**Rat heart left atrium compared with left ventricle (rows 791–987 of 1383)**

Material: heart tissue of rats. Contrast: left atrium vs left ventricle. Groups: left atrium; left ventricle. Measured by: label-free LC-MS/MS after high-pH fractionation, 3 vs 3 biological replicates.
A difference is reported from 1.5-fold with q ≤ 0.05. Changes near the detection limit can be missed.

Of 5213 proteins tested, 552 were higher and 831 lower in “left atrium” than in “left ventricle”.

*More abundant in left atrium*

| symbol | accession | protein | fold change | q |
| --- | --- | --- | --- | --- |
| Calu | ENSRNOP00000008356 | calumenin | 1.8x | 0.006 |
| Zyx | ENSRNOP00000023537 | zyxin | 1.8x | 0.01 |
| Egfr | ENSRNOP00000006087 | epidermal growth factor receptor | 1.8x | 0.03 |
| Ahsg | P24090 | Alpha-2-HS-glycoprotein | 1.8x | 0.003 |
| Vat1 | Q3MIE4 | Synaptic vesicle membrane protein VAT-1 homolog | 1.8x | 0.01 |
| Hspb3 | ENSRNOP00000014627 | heat shock protein B3 | 1.8x | 0.01 |
| Myof | ENSRNOP00000021546 | myoferlin | 1.7x | 0.03 |
| Pdia6 | ENSRNOP00000064632 | protein disulfide isomerase family A, member 6 | 1.7x | 0.004 |
| Bgn | ENSRNOP00000023920 | biglycan | 1.7x | 0.02 |
| Lmna | ENSRNOP00000026705 | lamin A/C | 1.7x | 0.002 |
| Stab1 | ENSRNOP00000025394 | stabilin 1 | 1.7x | 0.04 |
| Ampd2 | Q02356 | AMP deaminase 2 | 1.7x | 0.02 |
| C4a | ENSRNOP00000066721 | complement component 4A (Rodgers blood group) | 1.7x | 0.005 |
| Serpina4 | ENSRNOP00000013045 | serpin peptidase inhibitor, clade A (alpha-1 antiproteinase, antitrypsin), member 4 | 1.7x | 0.006 |
| Get4 | ENSRNOP00000001745 | golgi to ER traffic protein 4 homolog (S. cerevisiae) | 1.7x | 0.02 |
| Sdf4 | ENSRNOP00000027215 | stromal cell derived factor 4 | 1.7x | 0.03 |
| Cfh | ENSRNOP00000056859 | complement factor H | 1.7x | 0.01 |
| Trip11 | ENSRNOP00000007061 | thyroid hormone receptor interactor 11 | 1.7x | 0.01 |
| Sri | ENSRNOP00000066499 | sorcin | 1.7x | 0.004 |
| Smarce1 | Q56A18 | SWI/SNF-related matrix-associated actin-dependent regulator of chromatin subfamily E member 1 | 1.7x | 0.02 |
| Cltc | ENSRNOP00000005987 | clathrin, heavy chain (Hc) | 1.7x | 0.003 |
| Mon2 | ENSRNOP00000039600 | MON2 homolog (S. cerevisiae) | 1.7x | 0.009 |
| Csk | P32577 | Tyrosine-protein kinase CSK | 1.7x | 0.03 |
| Akap6 | ENSRNOP00000006562 | A kinase (PRKA) anchor protein 6 | 1.7x | 0.01 |
| Uck1 | ENSRNOP00000015792 | uridine-cytidine kinase 1 | 1.7x | 0.04 |
| Sptan1 | ENSRNOP00000042382 | spectrin, alpha, non-erythrocytic 1 | 1.7x | 0.003 |
| Phkg1 | P13286 | Phosphorylase b kinase gamma catalytic chain, skeletal muscle/heart isoform | 1.7x | 0.02 |
| Pfas | ENSRNOP00000007087 | phosphoribosylformylglycinamidine synthase | 1.7x | 0.008 |
| Pdxp | ENSRNOP00000064092 | pyridoxal (pyridoxine, vitamin B6) phosphatase | 1.7x | 0.02 |
| Ppp1r12c | ENSRNOP00000030133 | protein phosphatase 1, regulatory subunit 12C | 1.7x | 0.007 |
| Erp44 | ENSRNOP00000007711 | endoplasmic reticulum protein 44 | 1.7x | 0.008 |
| Agpat5 | ENSRNOP00000037069 | 1-acylglycerol-3-phosphate O-acyltransferase 5 | 1.7x | 0.03 |
| Nucb1 | ENSRNOP00000028390 | nucleobindin 1 | 1.7x | 0.004 |
| Coro1c | ENSRNOP00000000886 | coronin, actin binding protein 1C | 1.7x | 0.02 |
| Rad50 | ENSRNOP00000062378 | RAD50 homolog (S. cerevisiae) | 1.7x | 0.03 |
| Renbp | ENSRNOP00000053175 | renin binding protein | 1.7x | 0.03 |
| Mfap5 | ENSRNOP00000020812 | microfibrillar associated protein 5 | 1.7x | 0.02 |
| Pdlim5 | ENSRNOP00000022387 | PDZ and LIM domain 5 | 1.7x | 0.01 |
| Pip4k2c | ENSRNOP00000061758 | phosphatidylinositol-5-phosphate 4-kinase, type II, gamma | 1.7x | 0.03 |
| Antxr2 | ENSRNOP00000000092 | anthrax toxin receptor 2 | 1.7x | 0.02 |
| Psip1 | ENSRNOP00000016130 | PC4 and SFRS1 interacting protein 1 | 1.7x | 0.02 |
| Anxa5 | ENSRNOP00000019552 | annexin A5 | 1.7x | 0.004 |
| Celf2 | ENSRNOP00000023436 | CUGBP, Elav-like family member 2 | 1.7x | 0.05 |
| Lztfl1 | ENSRNOP00000008254 | leucine zipper transcription factor-like 1 | 1.7x | 0.03 |
| Serpinf1 | ENSRNOP00000004313 | serpin peptidase inhibitor, clade F (alpha-2 antiplasmin, pigment epithelium derived factor), member 1 | 1.7x | 0.02 |
| Slc25a24 | ENSRNOP00000027765 | solute carrier family 25 (mitochondrial carrier, phosphate carrier), member 24 | 1.7x | 0.02 |
| Aak1 | ENSRNOP00000044665 | AP2 associated kinase 1 | 1.7x | 0.02 |
| Ipo9 | ENSRNOP00000011105 | importin 9 | 1.7x | 0.01 |
| Col15a1 | ENSRNOP00000017217 | collagen, type XV, alpha 1 | 1.7x | 0.008 |
| Rrbp1 | ENSRNOP00000052465 | ribosome binding protein 1 | 1.7x | 0.004 |
| Capzb | ENSRNOP00000010308 | capping protein (actin filament) muscle Z-line, beta | 1.7x | 0.01 |
| Hnrnpul2 | ENSRNOP00000026416 | heterogeneous nuclear ribonucleoprotein U-like 2 | 1.7x | 0.02 |
| RGD1310507 | ENSRNOP00000053319 | similar to RIKEN cDNA 1300017J02 | 1.7x | 0.007 |
| Gorasp2 | ENSRNOP00000036881 | golgi reassembly stacking protein 2 | 1.7x | 0.02 |
| Ncoa5 | ENSRNOP00000024214 | nuclear receptor coactivator 5 | 1.7x | 0.03 |
| Itsn1 | ENSRNOP00000045513 | intersectin 1 (SH3 domain protein) | 1.7x | 0.03 |
| Gda | ENSRNOP00000024775 | guanine deaminase | 1.7x | 0.005 |
| Inpp4a | ENSRNOP00000024330 | inositol polyphosphate-4-phosphatase, type I | 1.6x | 0.03 |
| Sec31a | ENSRNOP00000003072 | SEC31 homolog A (S. cerevisiae) | 1.6x | 0.003 |
| Add3 | Q62847 | Gamma-adducin | 1.6x | 0.009 |
| Rbp4 | P04916 | Retinol-binding protein 4 | 1.6x | 0.02 |
| Erp29 | P52555 | Endoplasmic reticulum resident protein 29 | 1.6x | 0.01 |
| Vps26b | ENSRNOP00000064289 | vacuolar protein sorting 26 homolog B (S. pombe) | 1.6x | 0.02 |
| Fbxo22 | ENSRNOP00000020309 | F-box protein 22 | 1.6x | 0.03 |
| Cog4 | ENSRNOP00000023924 | component of oligomeric golgi complex 4 | 1.6x | 0.03 |
| Hnrpa3 | ENSRNOP00000041984 | heterogeneous nuclear ribonucleoprotein A3, pseudogene 1 | 1.6x | 0.004 |
| Cst3 | ENSRNOP00000007175 | cystatin C | 1.6x | 0.03 |
| Fkbp10 | ENSRNOP00000022029 | FK506 binding protein 10 | 1.6x | 0.04 |
| Acly | ENSRNOP00000023447 | ATP citrate lyase | 1.6x | 0.02 |
| Epb41l1 | ENSRNOP00000027151 | erythrocyte membrane protein band 4.1-like 1 | 1.6x | 0.04 |
| Psmd8 | ENSRNOP00000027937 | proteasome (prosome, macropain) 26S subunit, non-ATPase, 8 | 1.6x | 0.03 |
| Parp1 | P27008 | Poly [ADP-ribose] polymerase 1 | 1.6x | 0.006 |
| Ppt1 | ENSRNOP00000017998 | palmitoyl-protein thioesterase 1 | 1.6x | 0.05 |
| Sf3b3 | ENSRNOP00000023854 | splicing factor 3b, subunit 3 | 1.6x | 0.01 |
| Hpx | P20059 | Hemopexin | 1.6x | 0.03 |
| Afdn | ENSRNOP00000029044 | myeloid/lymphoid or mixed-lineage leukemia (trithorax homolog, Drosophila) | 1.6x | 0.01 |
| Fkbp2 | ENSRNOP00000028725 | FK506 binding protein 2 | 1.6x | 0.04 |
| Igkc | ENSRNOP00000066644 | immunoglobulin kappa constant | 1.6x | 0.02 |
| Vps35l | Q5XI83 | VPS35 endosomal protein-sorting factor-like | 1.6x | 0.03 |
| RGD1307235 | ENSRNOP00000020892 | similar to RIKEN cDNA 2310035C23 | 1.6x | 0.03 |
| Stx6 | ENSRNOP00000037536 | syntaxin 6 | 1.6x | 0.03 |
| Akt2 | ENSRNOP00000025303 | v-akt murine thymoma viral oncogene homolog 2 | 1.6x | 0.03 |
| Spg20 | ENSRNOP00000054787 | spastic paraplegia 20 (Troyer syndrome) | 1.6x | 0.03 |
| Tuba1b | ENSRNOP00000006322 | tubulin, alpha 1A | 1.6x | 0.008 |
| Ces1d | ENSRNOP00000021812 | carboxylesterase 1D | 1.6x | 0.01 |
| Rab3gap2 | ENSRNOP00000003216 | RAB3 GTPase activating protein subunit 2 | 1.6x | 0.02 |
| Pdia4 | ENSRNOP00000008728 | protein disulfide isomerase family A, member 4 | 1.6x | 0.009 |
| Apoe | ENSRNOP00000050968 | apolipoprotein E | 1.6x | 0.02 |
| Ptbp2 | ENSRNOP00000015036 | polypyrimidine tract binding protein 2 | 1.6x | 0.04 |
| Ctsb | ENSRNOP00000014178 | cathepsin B | 1.6x | 0.03 |
| Hsp90b1 | ENSRNOP00000034846 | heat shock protein 90, beta, member 1 | 1.6x | 0.005 |
| Ccdc91 | Q6AY97 | Coiled-coil domain-containing protein 91 | 1.6x | 0.03 |
| Sec22b | Q4KM74 | Vesicle-trafficking protein SEC22b | 1.6x | 0.01 |
| Rabgap1 | ENSRNOP00000013378 | RAB GTPase activating protein 1 | 1.6x | 0.02 |
| Nt5c2 | ENSRNOP00000027351 | 5-nucleotidase, cytosolic II | 1.6x | 0.02 |
| Sec24d | ENSRNOP00000059031 | SEC24 family member D | 1.6x | 0.02 |
| Cd163 | ENSRNOP00000058828 | CD163 molecule | 1.6x | 0.02 |
| Prob1 | ENSRNOP00000057427 | proline rich basic protein 1 | 1.6x | 0.03 |
| Tmx3 | ENSRNOP00000064077 | thioredoxin-related transmembrane protein 3 | 1.6x | 0.03 |

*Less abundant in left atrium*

| gene | accession | description | fold change | q |
| --- | --- | --- | --- | --- |
| Dbi | ENSRNOP00000066874 | diazepam binding inhibitor (GABA receptor modulator, acyl-CoA binding protein) | 2.3x | 0.002 |
| Decr1 | ENSRNOP00000011330 | 2,4-dienoyl CoA reductase 1, mitochondrial | 2.3x | 0.0005 |
| Pdha1l1 | ENSRNOP00000019797 | pyruvate dehydrogenase (lipoamide) alpha 1-like 1 | 2.3x | 0.0005 |
| Micu1 | ENSRNOP00000060514 | calcium binding atopy-related autoantigen 1 | 2.3x | 0.006 |
| Apool | ENSRNOP00000005997 | apolipoprotein O-like | 2.3x | 0.001 |
| Prdx5 | ENSRNOP00000028687 | peroxiredoxin 5 | 2.3x | 0.0008 |
| Aqp1 | P29975 | Aquaporin-1 | 2.3x | 0.03 |
| Tufm | P85834 | Elongation factor Tu, mitochondrial | 2.3x | 0.002 |
| Sco1 | ENSRNOP00000039202 | SCO1 cytochrome c oxidase assembly protein | 2.3x | 0.002 |
| Mapt | ENSRNOP00000006856 | microtubule-associated protein tau | 2.3x | 0.001 |
| Afg3l2 | ENSRNOP00000024632 | AFG3-like AAA ATPase 2 | 2.3x | 0.0004 |
| Fahd1 | Q6AYQ8 | Oxaloacetate tautomerase FAHD1, mitochondrial | 2.3x | 0.002 |
| Sh3kbp1 | Q925Q9 | SH3 domain-containing kinase-binding protein 1 | 2.3x | 0.01 |
| Mrps33 | ENSRNOP00000036146 | mitochondrial ribosomal protein S33 | 2.3x | 0.01 |
| Hibadh | ENSRNOP00000011069 | 3-hydroxyisobutyrate dehydrogenase | 2.3x | 0.001 |
| Surf1 | ENSRNOP00000057954 | uncharacterized LOC100912008 | 2.3x | 0.003 |
| Glul | ENSRNOP00000065890 | glutamate-ammonia ligase | 2.3x | 0.004 |
| Fam185a | ENSRNOP00000067845 | family with sequence similarity 185, member A | 2.3x | 0.01 |
| Prdx3 | ENSRNOP00000015186 | peroxiredoxin 3 | 2.3x | 0.002 |
| Clpp | ENSRNOP00000066481 | caseinolytic mitochondrial matrix peptidase proteolytic subunit | 2.3x | 0.008 |
| Asb2 | ENSRNOP00000012045 | ankyrin repeat and SOCS box-containing 2 | 2.3x | 0.008 |
| Pnpt1 | ENSRNOP00000004919 | polyribonucleotide nucleotidyltransferase 1 | 2.3x | 0.002 |
| Larp4 | ENSRNOP00000065412 | La ribonucleoprotein domain family, member 4 | 2.3x | 0.03 |
| Abhd11 | ENSRNOP00000025560 | abhydrolase domain containing 11 | 2.3x | 0.002 |
| Foxred1 | ENSRNOP00000036217 | FAD-dependent oxidoreductase domain containing 1 | 2.3x | 0.01 |
| Hspa9 | P48721 | Stress-70 protein, mitochondrial | 2.3x | 0.0007 |
| Mrpl38 | Q5PQN9 | Large ribosomal subunit protein mL38 | 2.3x | 0.004 |
| Aldh6a1 | ENSRNOP00000015545 | aldehyde dehydrogenase 6 family, member A1 | 2.2x | 0.0005 |
| Nudt19 | ENSRNOP00000017153 | nudix (nucleoside diphosphate linked moiety X)-type motif 19 | 2.2x | 0.002 |
| Nhlrc1 | Q6IMG5 | E3 ubiquitin-protein ligase NHLRC1 | 2.2x | 0.01 |
| Guf1 | ENSRNOP00000003017 | GUF1 GTPase homolog (S. cerevisiae) | 2.2x | 0.005 |
| Akr1e2 | Q5U1Y4 | 1,5-anhydro-D-fructose reductase | 2.2x | 0.01 |
| LOC681367 | ENSRNOP00000067620 | hypothetical protein LOC681367 | 2.2x | 0.02 |
| Fdxr | ENSRNOP00000004592 | ferredoxin reductase | 2.2x | 0.003 |
| Smarcd2 | ENSRNOP00000014508 | SWI/SNF related, matrix associated, actin dependent regulator of chromatin, subfamily d, member 2 | 2.2x | 0.007 |
| Mrps24 | ENSRNOP00000016207 | mitochondrial ribosomal protein S24 | 2.2x | 0.01 |
| Retsat | ENSRNOP00000019571 | retinol saturase (all trans retinol 13,14 reductase) | 2.2x | 0.009 |
| Triap1 | ENSRNOP00000067800 | TP53-regulated inhibitor of apoptosis 1-like | 2.2x | 0.02 |
| Csrp2 | ENSRNOP00000061356 | cysteine and glycine-rich protein 2 | 2.2x | 0.05 |
| Lpgat1 | ENSRNOP00000062474 | lysophosphatidylglycerol acyltransferase 1 | 2.2x | 0.006 |
| Sdcbp | ENSRNOP00000013563 | syndecan binding protein | 2.2x | 0.003 |
| Nsun4 | ENSRNOP00000016714 | NOP2/Sun domain family, member 4 | 2.2x | 0.02 |
| Mtx2 | ENSRNOP00000002134 | metaxin 2 | 2.2x | 0.008 |
| Gimap4 | ENSRNOP00000038031 | GTPase, IMAP family member 4 | 2.2x | 0.002 |
| Qrsl1 | Q5FWT5 | Glutamyl-tRNA(Gln) amidotransferase subunit A, mitochondrial | 2.2x | 0.01 |
| Mpp7 | Q5U2Y3 | MAGUK p55 subfamily member 7 | 2.2x | 0.003 |
| Mrpl3 | ENSRNOP00000017280 | mitochondrial ribosomal protein L3 | 2.2x | 0.005 |
| Mt-atp8 | P11608 | ATP synthase F(0) complex subunit 8 | 2.2x | 0.01 |
| Mrpl40 | P83565 | Large ribosomal subunit protein mL40 | 2.2x | 0.004 |
| Cyb5b | ENSRNOP00000015006 | cytochrome b5 type B (outer mitochondrial membrane) | 2.2x | 0.004 |
| Dmac2 | Q5I0I4 | Distal membrane-arm assembly complex protein 2 | 2.2x | 0.004 |
| Gk | ENSRNOP00000059825 | glycerol kinase | 2.2x | 0.03 |
| Mrpl24 | Q66H47 | Large ribosomal subunit protein uL24m | 2.2x | 0.007 |
| Gcsh | Q5I0P2 | Glycine cleavage system H protein, mitochondrial | 2.2x | 0.004 |
| Fabp4 | ENSRNOP00000014701 | fatty acid binding protein 4, adipocyte | 2.2x | 0.04 |
| Gtpbp6 | ENSRNOP00000059157 | GTP binding protein 6 (putative) | 2.2x | 0.02 |
| Mcrip2 | ENSRNOP00000027169 | family with sequence similarity 195, member A | 2.2x | 0.03 |
| Polr2g | P62489 | DNA-directed RNA polymerase II subunit RPB7 | 2.2x | 0.01 |
| Fam210a | Q5XIJ4 | Protein FAM210A | 2.2x | 0.004 |
| Ehhadh | P07896 | Peroxisomal bifunctional enzyme | 2.2x | 0.005 |
| Acsl1 | P18163 | Long-chain-fatty-acid--CoA ligase 1 | 2.2x | 0.0004 |
| Pyroxd2 | ENSRNOP00000021257 | pyridine nucleotide-disulphide oxidoreductase domain 2 | 2.2x | 0.003 |
| Acox1 | P07872 | Peroxisomal acyl-coenzyme A oxidase 1 | 2.2x | 0.002 |
| Itsn2 | ENSRNOP00000065329 | intersectin 2 | 2.2x | 0.002 |
| Cbr4 | Q7TS56 | 3-oxoacyl-[acyl-carrier-protein] reductase | 2.2x | 0.01 |
| Gfm2 | ENSRNOP00000043087 | G elongation factor, mitochondrial 2 | 2.2x | 0.002 |
| Idh3B | ENSRNOP00000009681 | isocitrate dehydrogenase 3 (NAD+) beta | 2.2x | 0.002 |
| Mrpl16 | Q5M818 | Large ribosomal subunit protein uL16m | 2.2x | 0.009 |
| Oxa1l | ENSRNOP00000013246 | oxidase (cytochrome c) assembly 1-like | 2.2x | 0.02 |
| Acot13 | ENSRNOP00000024878 | acyl-CoA thioesterase 13 | 2.2x | 0.008 |
| Cisd2 | ENSRNOP00000066613 | CDGSH iron sulfur domain 2 | 2.2x | 0.01 |
| Tmem11 | B0BN86 | Transmembrane protein 11, mitochondrial | 2.2x | 0.03 |
| Ppa1 | ENSRNOP00000000674 | pyrophosphatase (inorganic) 1 | 2.1x | 0.01 |
| Cisd1 | ENSRNOP00000000749 | CDGSH iron sulfur domain 1 | 2.1x | 0.007 |
| Sdhb | ENSRNOP00000010593 | succinate dehydrogenase complex, subunit B, iron sulfur (Ip) | 2.1x | 0.001 |
| Mtch2 | ENSRNOP00000011846 | mitochondrial carrier 2 | 2.1x | 0.002 |
| Atp5j | ENSRNOP00000002116 | ATP synthase, H+ transporting, mitochondrial Fo complex, subunit F6 | 2.1x | 0.002 |
| Trmt10c | Q5U2R4 | tRNA methyltransferase 10 homolog C | 2.1x | 0.009 |
| ENSRNOG00000049394 | ENSRNOP00000066688 | NADH dehydrogenase (ubiquinone) Fe-S protein 6 | 2.1x | 0.04 |
| Dlat | P08461 | Dihydrolipoyllysine-residue acetyltransferase component of pyruvate dehydrogenase complex, mitochondrial | 2.1x | 0.004 |
| Ppfibp1 | ENSRNOP00000039655 | PTPRF interacting protein, binding protein 1 (liprin beta 1) | 2.1x | 0.009 |
| Crip2 | P36201 | Cysteine-rich protein 2 | 2.1x | 0.003 |
| Tecrl | ENSRNOP00000002621 | trans-2,3-enoyl-CoA reductase-like | 2.1x | 0.01 |
| Dusp23 | ENSRNOP00000028912 | dual specificity phosphatase 23 | 2.1x | 0.006 |
| Tomm20 | Q62760 | Mitochondrial import receptor subunit TOM20 homolog | 2.1x | 0.02 |
| Map2k3 | ENSRNOP00000065373 | dual specificity mitogen-activated protein kinase kinase 3-like | 2.1x | 0.007 |
| Atp5j2 | ENSRNOP00000029426 | ATP synthase, H+ transporting, mitochondrial Fo complex, subunit F2 | 2.1x | 0.02 |
| "SEPT6" | ENSRNOP00000023562 | membrane-associated ring finger (C3HC4) 5 | 2.1x | 0.02 |
| Dnajc11 | ENSRNOP00000011960 | DnaJ (Hsp40) homolog, subfamily C, member 11 | 2.1x | 0.007 |
| Lrpprc | ENSRNOP00000008200 | leucine-rich pentatricopeptide repeat containing | 2.1x | 0.0009 |
| Sod2 | P07895 | Superoxide dismutase [Mn], mitochondrial | 2.1x | 0.001 |
| Gng12 | ENSRNOP00000067190 | guanine nucleotide binding protein (G protein), gamma 12 | 2.1x | 0.008 |
| Cdv3 | Q5XIM5 | Protein CDV3 homolog | 2.1x | 0.005 |
| Slc25a19 | ENSRNOP00000005292 | solute carrier family 25 (mitochondrial thiamine pyrophosphate carrier), member 19 | 2.1x | 0.01 |
| Mrps5 | ENSRNOP00000020451 | mitochondrial ribosomal protein S5 | 2.1x | 0.01 |
| Fastkd2 | ENSRNOP00000017281 | FAST kinase domains 2 | 2.1x | 0.01 |
| Rpl18a | P62718 | Large ribosomal subunit protein eL20 | 2.1x | 0.005 |
| Mif | P30904 | Macrophage migration inhibitory factor | 2.1x | 0.003 |